## Homo sapiens MYL11 – Myosin regulatory light chain 11

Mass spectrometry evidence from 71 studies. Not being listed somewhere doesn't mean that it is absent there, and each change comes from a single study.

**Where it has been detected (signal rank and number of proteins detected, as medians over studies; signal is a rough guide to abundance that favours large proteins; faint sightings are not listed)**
  type 2 skeletal muscle fibers [rank 6 of 1900 (1 study)]
  skeletal muscle fibers [rank 14 of 2200 (7 studies, 10 to 60)]
  muscle-tendon tissue [rank 20 of 3000 (1 study)]
  skeletal muscle [rank 17 of 1900 (11 studies, middle half 12 to 20)]
  soleus muscle [rank 30 of 5800 (1 study)]
  tonsil [rank 51 of 2200 (1 study)]
  Huh7 xenograft tumor (Homo sapiens with Mus musculus) [rank 79 of 4400 (1 study)]
  type 1 skeletal muscle fibers [rank 53 of 1900 (1 study)]
  anus [rank 130 of 2600 (1 study)]
  skeletal muscle interstitial fluid [rank 130 of 380 (1 study)]
  skeletal muscle organoids [rank 210 of 920 (1 study)]
  outer annulus fibrosus [rank 280 of 1500 (1 study)]
  stool [rank 160 of 370 (1 study)]
  NP/inner annulus fibrosus [rank 380 of 990 (1 study)]
  left ventricle myocardium [rank 340 of 800 (1 study)]
  midbrain organoids [rank 1000 of 6300 (1 study)]
  oral squamous cell carcinoma [rank 890 of 4600 (1 study)]
  metastatic pancreatic ductal adenocarcinoma tumor [rank 1100 of 7000 (1 study)]
  inner annulus fibrosus [rank 470 of 970 (1 study)]
  myotubes [rank 770 of 2500 (3 studies, 160 to 880)]
  Ewing sarcoma xenograft tumors (Homo sapiens with Mus musculus) [rank 1100 of 5600 (1 study)]
  articular cartilage [rank 960 of 3800 (2 studies, 310 to 1600)]
  iPSC-derived myoblasts [rank 1200 of 5700 (1 study)]
  oral squamous cell carcinoma tissue [rank 640 of 1700 (1 study)]
  lymph node [rank 700 of 2000 (1 study)]
  feces (microbial community with Homo sapiens) [rank 690 of 1900 (2 studies, 320 to 1100)]
  kidney organoids [rank 1000 of 3400 (1 study)]
  thyroid [rank 790 of 1900 (1 study)]
  decidua [rank 810 of 1900 (1 study)]
  nucleus pulposus [rank 540 of 830 (1 study)]
  head and neck squamous cell carcinoma tumor [rank 2000 of 9200 (1 study)]
  visceral adipose tissue [rank 1000 of 2500 (1 study)]
  melanoma [rank 1900 of 7300 (1 study)]
  HPB-ALL cells [rank 1300 of 3200 (1 study)]
  lymph node perfusate [rank 920 of 1500 (1 study)]
  teratoma [rank 1500 of 3400 (1 study)]
  skeletal muscle myotubes [rank 1700 of 3300 (1 study)]
  cortical organoids [rank 2300 of 4800 (1 study)]
  skull [rank 2600 of 5100 (1 study)]
  pelvis [rank 3400 of 5400 (1 study)]
  retinal pigment epithelium [rank 4000 of 7100 (1 study)]
  iPSC-derived retinal pigment epithelium [rank 4300 of 7600 (1 study)]
  kidney tubulointerstitium [rank 4500 of 6800 (1 study)]

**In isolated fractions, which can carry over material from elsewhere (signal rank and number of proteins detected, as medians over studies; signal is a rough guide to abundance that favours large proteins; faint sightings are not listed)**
  skeletal muscle, mitochondria-enriched fraction [rank 7 of 1100 (1 study)]
  myotubes, culture medium [rank 70 of 2500 (1 study)]
  A549 cells, late endosomes (Homo sapiens with Influenza A virus) [rank 130 of 7200 (1 study)]
  prefrontal cortex, small extracellular vesicles [rank 66 of 440 (1 study)]
  frontal cortex, sarkosyl-insoluble fraction [rank 440 of 2100 (1 study)]
  KG-1a cells, SMA-resistant membranes [rank 490 of 2700 (1 study)]
  A549 cells, early endosomes (Homo sapiens with Influenza A virus) [rank 1200 of 7400 (1 study)]

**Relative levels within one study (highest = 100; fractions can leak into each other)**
  HPB-ALL cells 100, TMD5 cells 13, COG-LL-319h cells 10, RPMI-8402 cells 9, down to MHH-CALL-2 cells 8

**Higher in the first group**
  testosterone, follistatin and myokine cocktail combined vs untreated, in human embryonic stem cell-derived skeletal muscle myotubes (GENEA016 line) differentiated in culture: 2.7× (n=3)
  follistatin vs untreated, in human embryonic stem cell-derived skeletal muscle myotubes (GENEA016 line) differentiated in culture: 3.1× (n=3)
  differentiation day 2 (48 h) vs proliferating myoblasts (day -1), in immortalized human KM155C25 skeletal muscle satellite cells: 1.9× (n=3)
  differentiation day 3 (72 h) vs proliferating myoblasts (day -1), in immortalized human KM155C25 skeletal muscle satellite cells: 4.9× (n=3)
  differentiation day 4 (96 h) vs proliferating myoblasts (day -1), in immortalized human KM155C25 skeletal muscle satellite cells: 8.5× (n=3)
  radioresistant vs parental (radiosensitive), in human MDA-MB-231 triple-negative breast cancer cells: quantified only in radioresistant (n=3)
  PMA (96 h) vs untreated, in human MO3.13 oligodendroglial cell line: quantified only in PMA 96 h (n=3)
  PMA vs untreated, in human MO3.13 oligodendroglial cell line: 32× (n=3)
  differentiation medium vs proliferation medium, in immortalized human skeletal muscle cells (7304.1 line) in differentiation medium vs immortalized human skeletal muscle cells (7304.1 line) in proliferation medium: quantified only in differentiated control (n=3)
  IGF1 supplementation vs none, day 3 of differentiation, in primary human myotubes differentiated in culture from skeletal muscle myoblasts in serum-free medium: 2.5× (n=4)
  IGF1 supplementation vs none, day 5 of differentiation, in primary human myotubes differentiated in culture from skeletal muscle myoblasts in serum-free medium: 4.6× (n=4)
  IGF1 supplementation vs none, day 7 of differentiation, in primary human myotubes differentiated in culture from skeletal muscle myoblasts in serum-free medium: 2.5× (n=4)
  IGF1 supplementation vs none, day 8 of differentiation, in primary human myotubes differentiated in culture from skeletal muscle myoblasts in serum-free medium: 3.1× (n=4); this study has 4 more such comparisons
  STAU1 knockdown vs control, in human RD embryonal rhabdomyosarcoma cells: quantified only in STAU1 knockdown (n=3)

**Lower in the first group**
  day 3 of neuronal differentiation vs undifferentiated iPSCs, in human KOLF2.1J iPSCs differentiated into neurons in culture: 7.2× (n=5)
  12 h after enzymatic dissociation vs undissociated monolayer, in human induced pluripotent stem cell-derived retinal pigment epithelium monolayers: 2× (n=3)
  48 h after enzymatic dissociation vs undissociated monolayer, in human induced pluripotent stem cell-derived retinal pigment epithelium monolayers: 2.1× (n=3)
  long-term endurance training vs untrained, in men, in vastus lateralis skeletal muscle of adult men: 1.4× (n=9)
  leiomyosarcoma vs undifferentiated pleomorphic sarcoma, in formalin-fixed paraffin-embedded soft tissue sarcoma tumours from patients: 2.2× (n=10)

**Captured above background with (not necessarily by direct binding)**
  anti-TBC1D4 pull-down (insulin-stimulated) vs control IgG, in anti-TBC1D4 immunoprecipitates from human skeletal muscle: 3.3× (n=4)

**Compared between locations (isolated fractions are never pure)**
  late vs early endosomes, infected without amphotericin B, in Homo sapiens A549 cells: 3.7× higher (n=3)
  PC3 vs 22RV1 cells, both vehicle controls in full medium, in Homo sapiens: 3.5× lower (n=2)
  type II vs type I fibers, before training, in Homo sapiens skeletal muscle: 31× higher (n=12)
  type II vs type I fibers, before training, in Homo sapiens skeletal muscle: 17× higher (n=12)
  fast-twitch vs slow-twitch fibers, before training, in Homo sapiens skeletal muscle fibers: 6.9× higher (n=5)
  type 2 vs type 1 fibres, before training, in Homo sapiens: 11× higher (n=4)